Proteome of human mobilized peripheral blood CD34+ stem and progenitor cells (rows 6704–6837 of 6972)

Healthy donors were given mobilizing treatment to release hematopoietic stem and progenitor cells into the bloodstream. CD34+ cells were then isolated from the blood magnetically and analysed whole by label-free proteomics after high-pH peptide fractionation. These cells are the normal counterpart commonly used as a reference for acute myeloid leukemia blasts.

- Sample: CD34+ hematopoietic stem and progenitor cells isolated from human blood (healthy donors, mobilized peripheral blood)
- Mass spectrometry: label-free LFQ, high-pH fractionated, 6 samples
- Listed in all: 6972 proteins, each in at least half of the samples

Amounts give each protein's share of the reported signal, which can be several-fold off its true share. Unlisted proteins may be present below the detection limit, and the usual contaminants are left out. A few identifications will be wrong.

{"Rank": 6704, "Symbol": "KCTD15", "Protein id": "Q96SI1", "Name": "BTB/POZ domain-containing protein KCTD15", "Abundance (ppm)": 1.7}
{"Rank": 6705, "Symbol": "MUTYH", "Protein id": "Q9UIF7", "Name": "Adenine DNA glycosylase", "Abundance (ppm)": 1.7}
{"Rank": 6706, "Symbol": "SMUG1", "Protein id": "Q53HV7", "Name": "Single-strand selective monofunctional uracil DNA glycosylase", "Abundance (ppm)": 1.7}
{"Rank": 6707, "Symbol": "GOLGA7", "Protein id": "Q7Z5G4", "Name": "Golgin subfamily A member 7", "Abundance (ppm)": 1.7}
{"Rank": 6708, "Symbol": "SPCS1", "Protein id": "Q9Y6A9", "Name": "Signal peptidase complex subunit 1", "Abundance (ppm)": 1.7}
{"Rank": 6709, "Symbol": "MMS22L", "Protein id": "Q6ZRQ5", "Name": "Protein MMS22-like", "Abundance (ppm)": 1.7}
{"Rank": 6710, "Symbol": "SPNS1", "Protein id": "Q9H2V7", "Name": "Protein spinster homolog 1", "Abundance (ppm)": 1.7}
{"Rank": 6711, "Symbol": "DUSP1", "Protein id": "P28562", "Name": "Dual specificity protein phosphatase 1", "Abundance (ppm)": 1.7}
{"Rank": 6712, "Symbol": "ARL15", "Protein id": "Q9NXU5", "Name": "ADP-ribosylation factor-like protein 15", "Abundance (ppm)": 1.7}
{"Rank": 6713, "Symbol": "OSTC", "Protein id": "Q9NRP0", "Name": "Oligosaccharyltransferase complex subunit OSTC", "Abundance (ppm)": 1.7}
{"Rank": 6714, "Symbol": "CHST13", "Protein id": "Q8NET6", "Name": "Carbohydrate sulfotransferase 13", "Abundance (ppm)": 1.7}
{"Rank": 6715, "Symbol": "HOMEZ", "Protein id": "Q8IX15", "Name": "Homeobox and leucine zipper protein Homez", "Abundance (ppm)": 1.7}
{"Rank": 6716, "Symbol": "CASTOR2", "Protein id": "A6NHX0", "Name": "Cytosolic arginine sensor for mTORC1 subunit 2", "Abundance (ppm)": 1.7}
{"Rank": 6717, "Symbol": "R3HCC1", "Protein id": "Q9Y3T6", "Name": "R3H and coiled-coil domain-containing protein 1", "Abundance (ppm)": 1.7}
{"Rank": 6718, "Symbol": "CLIC3", "Protein id": "O95833", "Name": "Chloride intracellular channel protein 3", "Abundance (ppm)": 1.7}
{"Rank": 6719, "Symbol": "DHX58", "Protein id": "Q96C10", "Name": "ATP-dependent RNA helicase DHX58", "Abundance (ppm)": 1.7}
{"Rank": 6720, "Symbol": "TBC1D14", "Protein id": "Q9P2M4", "Name": "TBC1 domain family member 14", "Abundance (ppm)": 1.6}
{"Rank": 6721, "Symbol": "NT5C3B", "Protein id": "Q969T7", "Name": "7-methylguanosine phosphate-specific 5'-nucleotidase", "Abundance (ppm)": 1.6}
{"Rank": 6722, "Symbol": "FLT3", "Protein id": "P36888", "Name": "Receptor-type tyrosine-protein kinase FLT3", "Abundance (ppm)": 1.6}
{"Rank": 6723, "Symbol": "PPP1R35", "Protein id": "Q8TAP8", "Name": "Protein phosphatase 1 regulatory subunit 35", "Abundance (ppm)": 1.6}
{"Rank": 6724, "Symbol": "KBTBD2", "Protein id": "Q8IY47", "Name": "Kelch repeat and BTB domain-containing protein 2", "Abundance (ppm)": 1.6}
{"Rank": 6725, "Symbol": "FKBPL", "Protein id": "Q9UIM3", "Name": "FK506-binding protein-like", "Abundance (ppm)": 1.6}
{"Rank": 6726, "Symbol": "ZNF836", "Protein id": "Q6ZNA1", "Name": "Zinc finger protein 836", "Abundance (ppm)": 1.6}
{"Rank": 6727, "Symbol": "NDUFAF5", "Protein id": "Q5TEU4", "Name": "Arginine-hydroxylase NDUFAF5, mitochondrial", "Abundance (ppm)": 1.6}
{"Rank": 6728, "Symbol": "PIGX", "Protein id": "Q8TBF5", "Name": "GPI alpha-1,4-mannosyltransferase I, stabilizing subunit", "Abundance (ppm)": 1.6}
{"Rank": 6729, "Symbol": "ARHGAP12", "Protein id": "Q8IWW6", "Name": "Rho GTPase-activating protein 12", "Abundance (ppm)": 1.6}
{"Rank": 6730, "Symbol": "CCDC18", "Protein id": "Q5T9S5", "Name": "Coiled-coil domain-containing protein 18", "Abundance (ppm)": 1.6}
{"Rank": 6731, "Symbol": "NAP1L5", "Protein id": "Q96NT1", "Name": "Nucleosome assembly protein 1-like 5", "Abundance (ppm)": 1.6}
{"Rank": 6732, "Symbol": "ANKRD13D", "Protein id": "Q6ZTN6", "Name": "Ankyrin repeat domain-containing protein 13D", "Abundance (ppm)": 1.6}
{"Rank": 6733, "Symbol": "ESCO2", "Protein id": "Q56NI9", "Name": "N-acetyltransferase ESCO2", "Abundance (ppm)": 1.6}
{"Rank": 6734, "Symbol": "B3GALT6", "Protein id": "Q96L58", "Name": "Beta-1,3-galactosyltransferase 6", "Abundance (ppm)": 1.6}
{"Rank": 6735, "Symbol": "RNF34", "Protein id": "Q969K3", "Name": "E3 ubiquitin-protein ligase RNF34", "Abundance (ppm)": 1.6}
{"Rank": 6736, "Symbol": "ZMYM6", "Protein id": "O95789", "Name": "Zinc finger MYM-type protein 6", "Abundance (ppm)": 1.6}
{"Rank": 6737, "Symbol": "TTK", "Protein id": "P33981", "Name": "Dual specificity protein kinase TTK", "Abundance (ppm)": 1.6}
{"Rank": 6738, "Symbol": "ZNF813", "Protein id": "Q6ZN06", "Name": "Zinc finger protein 813", "Abundance (ppm)": 1.6}
{"Rank": 6739, "Symbol": "UCK1", "Protein id": "Q9HA47", "Name": "Uridine-cytidine kinase 1", "Abundance (ppm)": 1.6}
{"Rank": 6740, "Symbol": "POM121", "Protein id": "Q96HA1", "Name": "Nuclear envelope pore membrane protein POM 121", "Abundance (ppm)": 1.6}
{"Rank": 6741, "Symbol": "PRR14L", "Protein id": "Q5THK1", "Name": "Protein PRR14L", "Abundance (ppm)": 1.6}
{"Rank": 6742, "Symbol": "ZNF66/ZNF506", "Protein id": "Q6ZN08", "Name": "Zinc finger protein 66", "Abundance (ppm)": 1.6}
{"Rank": 6743, "Symbol": "FEM1B", "Protein id": "Q9UK73", "Name": "Protein fem-1 homolog B", "Abundance (ppm)": 1.6}
{"Rank": 6744, "Symbol": "ESCO1", "Protein id": "Q5FWF5", "Name": "N-acetyltransferase ESCO1", "Abundance (ppm)": 1.6}
{"Rank": 6745, "Symbol": "AP1S1", "Protein id": "P61966", "Name": "AP-1 complex subunit sigma-1A", "Abundance (ppm)": 1.5}
{"Rank": 6746, "Symbol": "PIAS3", "Protein id": "Q9Y6X2", "Name": "E3 SUMO-protein ligase PIAS3", "Abundance (ppm)": 1.5}
{"Rank": 6747, "Symbol": "TOM1L1", "Protein id": "O75674", "Name": "TOM1-like protein 1", "Abundance (ppm)": 1.5}
{"Rank": 6748, "Symbol": "POLI", "Protein id": "Q9UNA4", "Name": "DNA polymerase iota", "Abundance (ppm)": 1.5}
{"Rank": 6749, "Symbol": "ATAD3B", "Protein id": "Q5T9A4", "Name": "ATPase family AAA domain-containing protein 3B", "Abundance (ppm)": 1.5}
{"Rank": 6750, "Symbol": "NUDT14", "Protein id": "O95848", "Name": "Uridine diphosphate glucose pyrophosphatase NUDT14", "Abundance (ppm)": 1.5}
{"Rank": 6751, "Symbol": "PLAGL2", "Protein id": "Q9UPG8", "Name": "Zinc finger protein PLAGL2", "Abundance (ppm)": 1.5}
{"Rank": 6752, "Symbol": "TBC1D8B", "Protein id": "Q0IIM8", "Name": "TBC1 domain family member 8B", "Abundance (ppm)": 1.5}
{"Rank": 6753, "Symbol": "PGLYRP1", "Protein id": "O75594", "Name": "Peptidoglycan recognition protein 1", "Abundance (ppm)": 1.5}
{"Rank": 6754, "Symbol": "SIGLEC5", "Protein id": "O15389", "Name": "Sialic acid-binding Ig-like lectin 5", "Abundance (ppm)": 1.5}
{"Rank": 6755, "Symbol": "TXNDC15", "Protein id": "Q96J42", "Name": "Thioredoxin domain-containing protein 15", "Abundance (ppm)": 1.5}
{"Rank": 6756, "Symbol": "ZNF816", "Protein id": "Q0VGE8", "Name": "Zinc finger protein 816", "Abundance (ppm)": 1.5}
{"Rank": 6757, "Symbol": "ESRRA", "Protein id": "P11474", "Name": "Steroid hormone receptor ERR1", "Abundance (ppm)": 1.5}
{"Rank": 6758, "Symbol": "SRF", "Protein id": "P11831", "Name": "Serum response factor", "Abundance (ppm)": 1.5}
{"Rank": 6759, "Symbol": "PRKD1", "Protein id": "Q15139", "Name": "Serine/threonine-protein kinase D1", "Abundance (ppm)": 1.4}
{"Rank": 6760, "Symbol": "ELOVL5", "Protein id": "Q9NYP7", "Name": "Very long chain fatty acid elongase 5", "Abundance (ppm)": 1.4}
{"Rank": 6761, "Symbol": "UBE2B", "Protein id": "P63146", "Name": "Ubiquitin-conjugating enzyme E2 B", "Abundance (ppm)": 1.4}
{"Rank": 6762, "Symbol": "STYX", "Protein id": "Q8WUJ0", "Name": "Serine/threonine/tyrosine-interacting protein", "Abundance (ppm)": 1.4}
{"Rank": 6763, "Symbol": "INO80D", "Protein id": "Q53TQ3", "Name": "INO80 complex subunit D", "Abundance (ppm)": 1.4}
{"Rank": 6764, "Symbol": "TANC2", "Protein id": "Q9HCD6", "Name": "Protein TANC2", "Abundance (ppm)": 1.4}
{"Rank": 6765, "Symbol": "TMEM177", "Protein id": "Q53S58", "Name": "Transmembrane protein 177", "Abundance (ppm)": 1.4}
{"Rank": 6766, "Symbol": "NQO1", "Protein id": "P15559", "Name": "NAD(P)H dehydrogenase [quinone] 1", "Abundance (ppm)": 1.4}
{"Rank": 6767, "Symbol": "EPSTI1", "Protein id": "Q96J88", "Name": "Epithelial-stromal interaction protein 1", "Abundance (ppm)": 1.4}
{"Rank": 6768, "Symbol": "UBE2C", "Protein id": "O00762", "Name": "Ubiquitin-conjugating enzyme E2 C", "Abundance (ppm)": 1.4}
{"Rank": 6769, "Symbol": "BOLA3", "Protein id": "Q53S33", "Name": "BolA-like protein 3", "Abundance (ppm)": 1.4}
{"Rank": 6770, "Symbol": "RNF5", "Protein id": "Q99942", "Name": "E3 ubiquitin-protein ligase RNF5", "Abundance (ppm)": 1.4}
{"Rank": 6771, "Symbol": "ERGIC2", "Protein id": "Q96RQ1", "Name": "Endoplasmic reticulum-Golgi intermediate compartment protein 2", "Abundance (ppm)": 1.4}
{"Rank": 6772, "Symbol": "RRAGB", "Protein id": "Q5VZM2", "Name": "Ras-related GTP-binding protein B", "Abundance (ppm)": 1.4}
{"Rank": 6773, "Symbol": "ZFYVE21", "Protein id": "Q9BQ24", "Name": "Zinc finger FYVE domain-containing protein 21", "Abundance (ppm)": 1.4}
{"Rank": 6774, "Symbol": "TYSND1", "Protein id": "Q2T9J0", "Name": "Peroxisomal leader peptide-processing protease", "Abundance (ppm)": 1.4}
{"Rank": 6775, "Symbol": "FSD1L", "Protein id": "Q9BXM9", "Name": "FSD1-like protein", "Abundance (ppm)": 1.4}
{"Rank": 6776, "Symbol": "ZFYVE27", "Protein id": "Q5T4F4", "Name": "Protrudin", "Abundance (ppm)": 1.4}
{"Rank": 6777, "Symbol": "FASTKD1", "Protein id": "Q53R41", "Name": "FAST kinase domain-containing protein 1, mitochondrial", "Abundance (ppm)": 1.3}
{"Rank": 6778, "Symbol": "SNX11", "Protein id": "Q9Y5W9", "Name": "Sorting nexin-11", "Abundance (ppm)": 1.3}
{"Rank": 6779, "Symbol": "DLGAP5", "Protein id": "Q15398", "Name": "Disks large-associated protein 5", "Abundance (ppm)": 1.3}
{"Rank": 6780, "Symbol": "PCBP3", "Protein id": "P57721", "Name": "Poly(rC)-binding protein 3", "Abundance (ppm)": 1.3}
{"Rank": 6781, "Symbol": "ZMAT5", "Protein id": "Q9UDW3", "Name": "Zinc finger matrin-type protein 5", "Abundance (ppm)": 1.3}
{"Rank": 6782, "Symbol": "ZEB1", "Protein id": "P37275", "Name": "Zinc finger E-box-binding homeobox 1", "Abundance (ppm)": 1.3}
{"Rank": 6783, "Symbol": "GLCCI1", "Protein id": "Q86VQ1", "Name": "Glucocorticoid-induced transcript 1 protein", "Abundance (ppm)": 1.3}
{"Rank": 6784, "Symbol": "ZNF391", "Protein id": "Q9UJN7", "Name": "Zinc finger protein 391", "Abundance (ppm)": 1.3}
{"Rank": 6785, "Symbol": "DCAF5", "Protein id": "Q96JK2", "Name": "DDB1- and CUL4-associated factor 5", "Abundance (ppm)": 1.3}
{"Rank": 6786, "Symbol": "USP32", "Protein id": "Q8NFA0", "Name": "Ubiquitin carboxyl-terminal hydrolase 32", "Abundance (ppm)": 1.3}
{"Rank": 6787, "Symbol": "VEZT", "Protein id": "Q9HBM0", "Name": "Vezatin", "Abundance (ppm)": 1.3}
{"Rank": 6788, "Symbol": "ZSCAN25", "Protein id": "Q6NSZ9", "Name": "Zinc finger and SCAN domain-containing protein 25", "Abundance (ppm)": 1.3}
{"Rank": 6789, "Symbol": "VCPKMT", "Protein id": "Q9H867", "Name": "Protein N-lysine methyltransferase METTL21D", "Abundance (ppm)": 1.3}
{"Rank": 6790, "Symbol": "DENND2D", "Protein id": "Q9H6A0", "Name": "DENN domain-containing protein 2D", "Abundance (ppm)": 1.3}
{"Rank": 6791, "Symbol": "COA5", "Protein id": "Q86WW8", "Name": "Cytochrome c oxidase assembly factor 5", "Abundance (ppm)": 1.3}
{"Rank": 6792, "Symbol": "ZYG11B", "Protein id": "Q9C0D3", "Name": "Protein zyg-11 homolog B", "Abundance (ppm)": 1.2}
{"Rank": 6793, "Symbol": "TBRG1", "Protein id": "Q3YBR2", "Name": "Transforming growth factor beta regulator 1", "Abundance (ppm)": 1.2}
{"Rank": 6794, "Symbol": "RNF138", "Protein id": "Q8WVD3", "Name": "E3 ubiquitin-protein ligase RNF138", "Abundance (ppm)": 1.2}
{"Rank": 6795, "Symbol": "SOCS2", "Protein id": "O14508", "Name": "Suppressor of cytokine signaling 2", "Abundance (ppm)": 1.2}
{"Rank": 6796, "Symbol": "ZNF639", "Protein id": "Q9UID6", "Name": "Zinc finger protein 639", "Abundance (ppm)": 1.2}
{"Rank": 6797, "Symbol": "CCDC71", "Protein id": "Q8IV32", "Name": "Coiled-coil domain-containing protein 71", "Abundance (ppm)": 1.2}
{"Rank": 6798, "Symbol": "DNAJB14", "Protein id": "Q8TBM8", "Name": "DnaJ homolog subfamily B member 14", "Abundance (ppm)": 1.2}
{"Rank": 6799, "Symbol": "CYP27A1", "Protein id": "Q02318", "Name": "Sterol 26-hydroxylase, mitochondrial", "Abundance (ppm)": 1.2}
{"Rank": 6800, "Symbol": "CDT1", "Protein id": "Q9H211", "Name": "DNA replication factor Cdt1", "Abundance (ppm)": 1.2}
{"Rank": 6801, "Symbol": "TK1", "Protein id": "P04183", "Name": "Thymidine kinase, cytosolic", "Abundance (ppm)": 1.2}
{"Rank": 6802, "Symbol": "PBLD", "Protein id": "P30039", "Name": "Phenazine biosynthesis-like domain-containing protein", "Abundance (ppm)": 1.2}
{"Rank": 6803, "Symbol": "CLUAP1", "Protein id": "Q96AJ1", "Name": "Clusterin-associated protein 1", "Abundance (ppm)": 1.2}
{"Rank": 6804, "Symbol": "SLC9A6", "Protein id": "Q92581", "Name": "Sodium/hydrogen exchanger 6", "Abundance (ppm)": 1.2}
{"Rank": 6805, "Symbol": "SEC11C", "Protein id": "Q9BY50", "Name": "Signal peptidase complex catalytic subunit SEC11C", "Abundance (ppm)": 1.2}
{"Rank": 6806, "Symbol": "ZCCHC7", "Protein id": "Q8N3Z6", "Name": "Zinc finger CCHC domain-containing protein 7", "Abundance (ppm)": 1.2}
{"Rank": 6807, "Symbol": "DNAJC12", "Protein id": "Q9UKB3", "Name": "DnaJ homolog subfamily C member 12", "Abundance (ppm)": 1.2}
{"Rank": 6808, "Symbol": "AGMAT", "Protein id": "Q9BSE5", "Name": "Guanidino acid hydrolase, mitochondrial", "Abundance (ppm)": 1.2}
{"Rank": 6809, "Symbol": "HACE1", "Protein id": "Q8IYU2", "Name": "E3 ubiquitin-protein ligase HACE1", "Abundance (ppm)": 1.2}
{"Rank": 6810, "Symbol": "KLF1", "Protein id": "Q13351", "Name": "Krueppel-like factor 1", "Abundance (ppm)": 1.2}
{"Rank": 6811, "Symbol": "UTP14C", "Protein id": "Q5TAP6", "Name": "U3 small nucleolar RNA-associated protein 14 homolog C", "Abundance (ppm)": 1.2}
{"Rank": 6812, "Symbol": "POP5", "Protein id": "Q969H6", "Name": "Ribonuclease P/MRP protein subunit POP5", "Abundance (ppm)": 1.2}
{"Rank": 6813, "Symbol": "TUBGCP5", "Protein id": "Q96RT8", "Name": "Gamma-tubulin complex component 5", "Abundance (ppm)": 1.2}
{"Rank": 6814, "Symbol": "ARID5B", "Protein id": "Q14865", "Name": "AT-rich interactive domain-containing protein 5B", "Abundance (ppm)": 1.2}
{"Rank": 6815, "Symbol": "GTF2A2", "Protein id": "P52657", "Name": "Transcription initiation factor IIA subunit 2", "Abundance (ppm)": 1.2}
{"Rank": 6816, "Symbol": "HPGDS", "Protein id": "O60760", "Name": "Hematopoietic prostaglandin D synthase", "Abundance (ppm)": 1.2}
{"Rank": 6817, "Symbol": "TLR1", "Protein id": "Q15399", "Name": "Toll-like receptor 1", "Abundance (ppm)": 1.1}
{"Rank": 6818, "Symbol": "DCAF10", "Protein id": "Q5QP82", "Name": "DDB1- and CUL4-associated factor 10", "Abundance (ppm)": 1.1}
{"Rank": 6819, "Symbol": "PRKD3", "Protein id": "O94806", "Name": "Serine/threonine-protein kinase D3", "Abundance (ppm)": 1.1}
{"Rank": 6820, "Symbol": "STK11", "Protein id": "Q15831", "Name": "Serine/threonine-protein kinase STK11", "Abundance (ppm)": 1.1}
{"Rank": 6821, "Symbol": "MAN2A2", "Protein id": "P49641", "Name": "Alpha-mannosidase 2x", "Abundance (ppm)": 1.1}
{"Rank": 6822, "Symbol": "MRM2", "Protein id": "Q9UI43", "Name": "rRNA methyltransferase 2, mitochondrial", "Abundance (ppm)": 1.1}
{"Rank": 6823, "Symbol": "BCL3", "Protein id": "P20749", "Name": "B-cell lymphoma 3 protein", "Abundance (ppm)": 1.1}
{"Rank": 6824, "Symbol": "DGKQ", "Protein id": "P52824", "Name": "Diacylglycerol kinase theta", "Abundance (ppm)": 1.1}
{"Rank": 6825, "Symbol": "TANGO6", "Protein id": "Q9C0B7", "Name": "Transport and Golgi organization protein 6 homolog", "Abundance (ppm)": 1.1}
{"Rank": 6826, "Symbol": "LYSMD3", "Protein id": "Q7Z3D4", "Name": "LysM and putative peptidoglycan-binding domain-containing protein 3", "Abundance (ppm)": 1.1}
{"Rank": 6827, "Symbol": "CDKN1C", "Protein id": "P49918", "Name": "Cyclin-dependent kinase inhibitor 1C", "Abundance (ppm)": 1.1}
{"Rank": 6828, "Symbol": "TRIM68", "Protein id": "Q6AZZ1", "Name": "E3 ubiquitin-protein ligase TRIM68", "Abundance (ppm)": 1.1}
{"Rank": 6829, "Symbol": "EIF2AK3", "Protein id": "Q9NZJ5", "Name": "Eukaryotic translation initiation factor 2-alpha kinase 3", "Abundance (ppm)": 1.1}
{"Rank": 6830, "Symbol": "ZNF121", "Protein id": "P58317", "Name": "Zinc finger protein 121", "Abundance (ppm)": 1.1}
{"Rank": 6831, "Symbol": "SNX16", "Protein id": "P57768", "Name": "Sorting nexin-16", "Abundance (ppm)": 1.1}
{"Rank": 6832, "Symbol": "SPI1", "Protein id": "P17947", "Name": "Transcription factor PU.1", "Abundance (ppm)": 1.1}
{"Rank": 6833, "Symbol": "ATXN1L", "Protein id": "P0C7T5", "Name": "Ataxin-1-like", "Abundance (ppm)": 1.1}
{"Rank": 6834, "Symbol": "ZFP1", "Protein id": "Q6P2D0", "Name": "Zinc finger protein 1 homolog", "Abundance (ppm)": 1.1}
{"Rank": 6835, "Symbol": "TMEM106B", "Protein id": "Q9NUM4", "Name": "Transmembrane protein 106B", "Abundance (ppm)": 1.1}
{"Rank": 6836, "Symbol": "MEF2A", "Protein id": "Q02078", "Name": "Myocyte-specific enhancer factor 2A", "Abundance (ppm)": 1}
{"Rank": 6837, "Symbol": "ATXN7L3", "Protein id": "Q14CW9", "Name": "Ataxin-7-like protein 3", "Abundance (ppm)": 1}